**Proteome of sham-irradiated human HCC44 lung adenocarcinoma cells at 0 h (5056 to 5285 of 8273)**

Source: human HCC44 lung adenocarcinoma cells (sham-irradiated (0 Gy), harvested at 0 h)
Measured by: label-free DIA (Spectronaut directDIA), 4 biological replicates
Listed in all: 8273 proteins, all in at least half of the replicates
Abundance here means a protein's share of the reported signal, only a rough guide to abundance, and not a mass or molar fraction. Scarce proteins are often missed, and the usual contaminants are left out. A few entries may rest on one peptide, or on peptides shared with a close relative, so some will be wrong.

Symbol,Accession,Protein,Share (ppm),Seen in
DCUN1D1,Q96GG9,DCN1-like protein 1,11,4/4
GPAM,Q9HCL2,"Glycerol-3-phosphate acyltransferase 1, mitochondrial",11,4/4
TSPAN15,O95858,Tetraspanin-15,11,4/4
ARHGAP18,Q8N392,Rho GTPase-activating protein 18,11,4/4
SEC14L2,O76054,SEC14-like protein 2,11,4/4
PLPP1,O14494,Phospholipid phosphatase 1,11,4/4
DDX10,Q13206,Probable ATP-dependent RNA helicase DDX10,11,4/4
HDDC2,Q7Z4H3,5'-deoxynucleotidase HDDC2,11,4/4
CKS2,P33552,Cyclin-dependent kinases regulatory subunit 2,11,4/4
ENPP1,P22413,Ectonucleotide pyrophosphatase/phosphodiesterase family member 1,11,4/4
HSP90AB2P,Q58FF8,Putative heat shock protein HSP 90-beta 2,11,4/4
SLC38A2,Q96QD8,Sodium-coupled neutral amino acid symporter 2,11,4/4
TOP3B,O95985,DNA topoisomerase 3-beta-1,11,4/4
PSMC3IP,Q9P2W1,Homologous-pairing protein 2 homolog,11,4/4
SLTM,Q9NWH9,SAFB-like transcription modulator,11,4/4
ARL14EP,Q8N8R7,ARL14 effector protein,11,4/4
WTAP,Q15007,Pre-mRNA-splicing regulator WTAP,11,4/4
NAT8L,Q8N9F0,N-acetylaspartate synthetase,11,4/4
CRK,P46108,Adapter molecule crk,11,4/4
DAAM1,Q9Y4D1,Disheveled-associated activator of morphogenesis 1,11,4/4
SRSF4,Q08170,Serine/arginine-rich splicing factor 4,11,4/4
GTSE1,Q9NYZ3,G2 and S phase-expressed protein 1,11,4/4
TSEN34,Q9BSV6,tRNA-splicing endonuclease subunit Sen34,11,4/4
RPP25L,Q8N5L8,Ribonuclease P protein subunit p25-like protein,11,4/4
POMT2,Q9UKY4,Protein O-mannosyl-transferase 2,11,4/4
INO80E,Q8NBZ0,INO80 complex subunit E,11,4/4
FBXL20,J3KTA1,F-box and leucine rich repeat protein 20,11,4/4
NSMCE2,Q96MF7,E3 SUMO-protein ligase NSE2,11,4/4
SLC67A1,Q96BI1,Solute carrier family 67 member A1,11,4/4
NDUFC1,O43677,"NADH dehydrogenase [ubiquinone] 1 subunit C1, mitochondrial",10,4/4
PDCD2L,Q9BRP1,Programmed cell death protein 2-like,10,4/4
RNFT1,Q5M7Z0,E3 ubiquitin-protein ligase RNFT1,10,4/4
ZFP64,Q9NTW7,Zinc finger protein 64,10,4/4
BTAF1,O14981,TATA-binding protein-associated factor 172,10,4/4
SDC4,P31431,Syndecan-4,10,4/4
TAF9B,Q9HBM6,Transcription initiation factor TFIID subunit 9B,10,4/4
PDSS1,Q5T2R2,All trans-polyprenyl-diphosphate synthase PDSS1,10,4/4
KIAA1671,Q9BY89,Uncharacterized protein KIAA1671,10,4/4
COPS5,Q92905,COP9 signalosome complex subunit 5,10,4/4
MPHOSPH8,Q99549,M-phase phosphoprotein 8,10,4/4
WASF1,Q92558,Actin-binding protein WASF1,10,4/4
SAAL1,Q96ER3,Protein SAAL1,10,4/4
PCSK6,P29122,Proprotein convertase subtilisin/kexin type 6,10,4/4
POLR3F,Q9H1D9,DNA-directed RNA polymerase III subunit RPC6,10,4/4
NETO2,Q8NC67,Neuropilin and tolloid-like protein 2,10,4/4
SENP3,Q9H4L4,Sentrin-specific protease 3,10,4/4
HGH1,Q9BTY7,Protein HGH1 homolog,10,4/4
MNT,Q99583,Max-binding protein MNT,10,4/4
CNNM4,Q6P4Q7,Metal transporter CNNM4,10,4/4
LANCL2,Q9NS86,LanC-like protein 2,10,4/4
NFYA,P23511,Nuclear transcription factor Y subunit alpha,10,3/4
RANBP6,O60518,Ran-binding protein 6,10,4/4
TTC13,Q8NBP0,Tetratricopeptide repeat protein 13,10,4/4
PTMA,P06454,Prothymosin alpha,10,4/4
BIN3,Q9NQY0,Bridging integrator 3,10,4/4
SH3PXD2B,A1X283,SH3 and PX domain-containing protein 2B,10,4/4
GET1,O00258,Guided entry of tail-anchored proteins factor 1,10,4/4
CLK3,P49761,Dual specificity protein kinase CLK3,10,4/4
WDR46,O15213,WD repeat-containing protein 46,10,4/4
TOM1,O60784,Target of Myb1 membrane trafficking protein,10,4/4
HABP4,Q5JVS0,Intracellular hyaluronan-binding protein 4,10,4/4
ISY1,Q9ULR0,Pre-mRNA-splicing factor ISY1 homolog,10,4/4
EP400,Q96L91,E1A-binding protein p400,10,4/4
SYNJ2,O15056,Synaptojanin-2,10,4/4
ITFG1,Q8TB96,T-cell immunomodulatory protein,10,4/4
CHMP5,Q9NZZ3,Charged multivesicular body protein 5,10,4/4
KIF1B,O60333,Kinesin-like protein KIF1B,10,4/4
RAD51C,O43502,DNA repair protein RAD51 homolog 3,10,4/4
MIGA2,Q7L4E1,Mitoguardin 2,10,4/4
IFT27,Q9BW83,Intraflagellar transport protein 27 homolog,10,4/4
UBASH3A,P57075,Ubiquitin-associated and SH3 domain-containing protein A,10,4/4
KLHDC4,Q8TBB5,Kelch domain-containing protein 4,10,4/4
MT-ND1,P03886,NADH-ubiquinone oxidoreductase chain 1,10,4/4
LSM5,Q9Y4Y9,U6 snRNA-associated Sm-like protein LSm5,10,4/4
RNF138,Q8WVD3,E3 ubiquitin-protein ligase RNF138,10,4/4
CYP51A1,Q16850,Lanosterol 14-alpha demethylase,10,4/4
LIN54,Q6MZP7,Protein lin-54 homolog,10,4/4
VPS26B,Q4G0F5,Vacuolar protein sorting-associated protein 26B,10,4/4
NOL8,Q76FK4,Nucleolar protein 8,10,4/4
SNX11,Q9Y5W9,Sorting nexin-11,10,4/4
LAMTOR3,Q9UHA4,Ragulator complex protein LAMTOR3,10,4/4
MIGA1,Q8NAN2,Mitoguardin 1,10,4/4
MRI1,Q9BV20,Methylthioribose-1-phosphate isomerase,10,4/4
STAT5B,P51692,Signal transducer and activator of transcription 5B,10,4/4
SLC39A6,Q13433,Zinc transporter ZIP6,10,4/4
VLDLR,P98155,Very low-density lipoprotein receptor,10,4/4
TPRN,Q4KMQ1,Taperin,10,4/4
MBNL2,Q5VZF2,Muscleblind-like protein 2,10,3/4
CACTIN,Q8WUQ7,Splicing factor Cactin,10,4/4
NAGS,Q8N159,"N-acetylglutamate synthase, mitochondrial",10,4/4
BAZ1B,Q9UIG0,Tyrosine-protein kinase BAZ1B,10,4/4
TRMT1L,Q7Z2T5,tRNA (guanine(27)-N(2))-dimethyltransferase,10,4/4
SYNPO,Q8N3V7,Synaptopodin,10,4/4
SELENOH,Q8IZQ5,Selenoprotein H,10,4/4
RRAD,P55042,GTP-binding protein RAD,10,4/4
NSUN3,Q9H649,"tRNA (cytosine(34)-C(5))-methyltransferase, mitochondrial",10,4/4
POMGNT2,Q8NAT1,"Protein O-linked-mannose beta-1,4-N-acetylglucosaminyltransferase 2",10,4/4
NR2C2,P49116,Nuclear receptor subfamily 2 group C member 2,10,4/4
WDR74,Q6RFH5,WD repeat-containing protein 74,10,4/4
AGPAT4,Q9NRZ5,1-acyl-sn-glycerol-3-phosphate acyltransferase delta,10,4/4
SLC25A40,Q8TBP6,Mitochondrial glutathione transporter SLC25A40,10,4/4
SIPA1L1,O43166,Signal-induced proliferation-associated 1-like protein 1,10,4/4
ATP9B,O43861,Probable phospholipid-transporting ATPase IIB,10,4/4
SMIM12,Q96EX1,Small integral membrane protein 12,10,4/4
DOHH,Q9BU89,Deoxyhypusine hydroxylase,10,4/4
SEL1L3,Q68CR1,Protein sel-1 homolog 3,10,4/4
TMEM9B,Q9NQ34,Transmembrane protein 9B,10,4/4
KLC1,Q07866,Kinesin light chain 1,10,4/4
UBXN7,O94888,UBX domain-containing protein 7,10,4/4
TRIM27,P14373,Zinc finger protein RFP,10,4/4
PRR12,Q9ULL5,Proline-rich protein 12,10,4/4
B3GALNT2,Q8NCR0,"UDP-GalNAc:beta-1,3-N-acetylgalactosaminyltransferase 2",10,4/4
PPM1B,O75688,Protein phosphatase 1B,9.9,4/4
RPGRIP1L,Q68CZ1,Protein fantom,9.9,4/4
ESYT3,A0FGR9,Extended synaptotagmin-3,9.9,4/4
MSTO1,Q9BUK6,Protein misato homolog 1,9.9,4/4
GIT2,Q14161,ARF GTPase-activating protein GIT2,9.9,4/4
PPP4R2,Q9NY27,Serine/threonine-protein phosphatase 4 regulatory subunit 2,9.9,4/4
OTUD6B,Q8N6M0,Deubiquitinase OTUD6B,9.9,4/4
GALNT4,Q8N4A0,Polypeptide N-acetylgalactosaminyltransferase 4,9.9,4/4
STARD3,Q14849,StAR-related lipid transfer protein 3,9.9,4/4
CRIP1,P50238,Cysteine-rich protein 1,9.9,4/4
PXMP4,Q9Y6I8,Peroxisomal membrane protein 4,9.9,4/4
VPS72,Q15906,Vacuolar protein sorting-associated protein 72 homolog,9.9,4/4
AAR2,Q9Y312,Protein AAR2 homolog,9.9,4/4
RYBP,Q8N488,RING1 and YY1-binding protein,9.9,4/4
ABHD17B,Q5VST6,Alpha/beta hydrolase domain-containing protein 17B,9.9,4/4
HDGFL2,Q7Z4V5,Hepatoma-derived growth factor-related protein 2,9.8,4/4
SIRT3,Q9NTG7,"NAD-dependent protein deacetylase sirtuin-3, mitochondrial",9.8,4/4
TMCO3,Q6UWJ1,Transmembrane and coiled-coil domain-containing protein 3,9.8,3/4
PPP4R3A,Q6IN85,Serine/threonine-protein phosphatase 4 regulatory subunit 3A,9.8,4/4
PRXL2C,Q7RTV5,Peroxiredoxin-like 2C,9.8,4/4
IFT56,A0AVF1,Intraflagellar transport protein 56,9.8,4/4
HS6ST2,Q96MM7,Heparan-sulfate 6-O-sulfotransferase 2,9.8,4/4
NOC3L,Q8WTT2,Nucleolar complex protein 3 homolog,9.8,4/4
PHF10,Q8WUB8,PHD finger protein 10,9.8,4/4
FCF1,Q9Y324,rRNA-processing protein FCF1 homolog,9.8,4/4
DMAC1,Q96GE9,Distal membrane-arm assembly complex protein 1,9.8,2/4
MYO1E,Q12965,Unconventional myosin-Ie,9.8,4/4
MOCS2,O96033,Molybdopterin synthase sulfur carrier subunit,9.8,4/4
PBX2,P40425,Pre-B-cell leukemia transcription factor 2,9.8,4/4
RALBP1,Q15311,RalA-binding protein 1,9.8,4/4
YJU2,Q9BW85,Splicing factor YJU2,9.8,4/4
FTL,P02792,Ferritin light chain,9.8,4/4
SNAPC2,Q13487,snRNA-activating protein complex subunit 2,9.8,4/4
NECTIN3,Q9NQS3,Nectin-3,9.8,4/4
HGSNAT,Q68CP4,Heparan-alpha-glucosaminide N-acetyltransferase,9.8,4/4
TMEM201,Q5SNT2,Transmembrane protein 201,9.8,4/4
ZWINT,O95229,Outer kinetochore KNL1 complex subunit ZWINT,9.8,4/4
TMEM131L,A2VDJ0,Transmembrane protein 131-like,9.7,4/4
C6orf47,O95873,Uncharacterized protein C6orf47,9.7,4/4
MEX3D,Q86XN8,RNA-binding protein MEX3D,9.7,4/4
SRA1,Q9HD15,Steroid receptor RNA activator 1,9.7,4/4
PARP2,Q9UGN5,Poly [ADP-ribose] polymerase 2,9.7,4/4
MEF2A,Q02078,Myocyte-specific enhancer factor 2A,9.7,4/4
CAMSAP2,Q08AD1,Calmodulin-regulated spectrin-associated protein 2,9.7,4/4
TNS3,Q68CZ2,Tensin-3,9.7,4/4
SSNA1,O43805,Microtubule nucleation factor SSNA1,9.7,4/4
IMPDH1,P20839,Inosine-5'-monophosphate dehydrogenase 1,9.7,4/4
PRSS23,O95084,Serine protease 23,9.7,4/4
TRIAP1,O43715,TP53-regulated inhibitor of apoptosis 1,9.7,4/4
LRCH1,Q9Y2L9,Leucine-rich repeat and calponin homology domain-containing protein 1,9.7,4/4
C2orf92,A0A1B0GVN3,Uncharacterized protein C2orf92,9.7,3/4
KAT2A,Q92830,Histone acetyltransferase KAT2A,9.7,4/4
CCDC61,Q9Y6R9,Centrosomal protein CCDC61,9.7,4/4
MED20,Q9H944,Mediator of RNA polymerase II transcription subunit 20,9.7,4/4
HELZ2,Q9BYK8,3'-5' exoribonuclease HELZ2,9.7,4/4
MYBL2,P10244,Myb-related protein B,9.7,3/4
NCOA5,Q9HCD5,Nuclear receptor coactivator 5,9.7,4/4
MLST8,Q9BVC4,Target of rapamycin complex subunit LST8,9.6,4/4
RIOK3,O14730,Serine/threonine-protein kinase RIO3,9.6,4/4
MTIF3,Q9H2K0,"Translation initiation factor IF-3, mitochondrial",9.6,4/4
TMED8,Q6PL24,Protein TMED8,9.6,4/4
ATP5MF,P56134,"ATP synthase F(0) complex subunit f, mitochondrial",9.6,4/4
PPP1R12C,Q9BZL4,Protein phosphatase 1 regulatory subunit 12C,9.6,4/4
IMMP2L,Q96T52,Mitochondrial inner membrane protease subunit 2,9.6,4/4
AMMECR1L,Q6DCA0,AMMECR1-like protein,9.6,4/4
SNX15,Q9NRS6,Sorting nexin-15,9.6,4/4
ASPSCR1,Q9BZE9,Tether containing UBX domain for GLUT4,9.6,4/4
TFIP11,Q9UBB9,Tuftelin-interacting protein 11,9.6,4/4
FCHO2,Q0JRZ9,F-BAR domain only protein 2,9.6,4/4
SEMA7A,O75326,Semaphorin-7A,9.6,4/4
TP53BP2,Q13625,Apoptosis-stimulating of p53 protein 2,9.6,4/4
SECTM1,Q8WVN6,Secreted and transmembrane protein 1,9.6,4/4
NRDE2,Q9H7Z3,Nuclear exosome regulator NRDE2,9.6,4/4
SMAD5,Q99717,Mothers against decapentaplegic homolog 5,9.6,4/4
RCE1,Q9Y256,CAAX prenyl protease 2,9.6,4/4
FPGS,Q05932,"Folylpolyglutamate synthase, mitochondrial",9.5,4/4
DKK1,O94907,Dickkopf-related protein 1,9.5,4/4
MON2,Q7Z3U7,Protein MON2 homolog,9.5,4/4
POLA1,P09884,DNA polymerase alpha catalytic subunit,9.5,4/4
SDHAF3,Q9NRP4,"Succinate dehydrogenase assembly factor 3, mitochondrial",9.5,4/4
TRMT11,Q7Z4G4,tRNA (guanine(10)-N(2))-methyltransferase TRMT11,9.5,4/4
CAPN7,Q9Y6W3,Calpain-7,9.5,4/4
SAMD9,Q5K651,Sterile alpha motif domain-containing protein 9,9.5,4/4
FRA10AC1,Q70Z53,Protein FRA10AC1,9.5,4/4
COG2,Q14746,Conserved oligomeric Golgi complex subunit 2,9.5,4/4
FMOD,Q06828,Fibromodulin,9.5,3/4
ATP11B,Q9Y2G3,Phospholipid-transporting ATPase IF,9.5,4/4
CAPN5,O15484,Calpain-5,9.5,4/4
ATP7A,Q04656,Copper-transporting ATPase 1,9.5,4/4
SYNRG,Q9UMZ2,Synergin gamma,9.5,4/4
SEMA3C,Q99985,Semaphorin-3C,9.5,4/4
GUK1,Q16774,Guanylate kinase,9.5,4/4
LTN1,O94822,E3 ubiquitin-protein ligase listerin,9.5,4/4
MAPKAPK2,P49137,MAP kinase-activated protein kinase 2,9.4,4/4
C1orf198,Q9H425,Uncharacterized protein C1orf198,9.4,4/4
ZNF346,Q9UL40,Zinc finger protein 346,9.4,4/4
EXOSC9,Q06265,Exosome complex component RRP45,9.4,4/4
PARP14,Q460N5,Protein mono-ADP-ribosyltransferase PARP14,9.4,4/4
C2CD5,Q86YS7,C2 domain-containing protein 5,9.4,4/4
GFER,P55789,FAD-linked sulfhydryl oxidase ALR,9.4,4/4
MTM1,Q13496,Myotubularin,9.4,4/4
PPP4C,P60510,Serine/threonine-protein phosphatase 4 catalytic subunit,9.4,4/4
CREBBP,Q92793,CREB-binding protein,9.4,4/4
WBP4,O75554,WW domain-binding protein 4,9.4,4/4
PCLAF,Q15004,PCNA-associated factor,9.4,4/4
CDC34,P49427,Ubiquitin-conjugating enzyme E2 R1,9.4,4/4
TNK1,Q13470,Non-receptor tyrosine-protein kinase TNK1,9.4,3/4
PLPP6,Q8IY26,Polyisoprenoid diphosphate/phosphate phosphohydrolase PLPP6,9.4,4/4
KIFC3,Q9BVG8,Kinesin-like protein KIFC3,9.4,4/4
AP1AR,Q63HQ0,AP-1 complex-associated regulatory protein,9.4,4/4
BLOC1S3,Q6QNY0,Biogenesis of lysosome-related organelles complex 1 subunit 3,9.4,4/4
SKA3,Q8IX90,Spindle and kinetochore-associated protein 3,9.3,4/4
DCP1A,Q9NPI6,mRNA-decapping enzyme 1A,9.3,4/4
ECM1,Q16610,Extracellular matrix protein 1,9.3,4/4
GNPTAB,Q3T906,N-acetylglucosamine-1-phosphotransferase subunits alpha/beta,9.3,4/4
PDCL3,Q9H2J4,Phosducin-like protein 3,9.3,4/4
EPB41,P11171,Protein 4.1,9.3,4/4
NAA38,Q9BRA0,"N-alpha-acetyltransferase 38, NatC auxiliary subunit",9.3,4/4